Os07g0200000 protein (Os07g0200000) in Oryza sativa [A0A0P0X391]

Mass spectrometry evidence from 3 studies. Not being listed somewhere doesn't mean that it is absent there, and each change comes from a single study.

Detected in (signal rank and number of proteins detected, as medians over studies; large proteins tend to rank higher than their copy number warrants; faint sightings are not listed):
* leaf [rank 3600 of 7700 (2 studies)]
* seed [rank 3700 of 6000 (1 study)]

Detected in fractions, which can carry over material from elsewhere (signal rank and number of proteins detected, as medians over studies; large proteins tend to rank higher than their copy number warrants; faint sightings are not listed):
* leaf sheath, plasma membrane [rank 320 of 1900 (1 study)]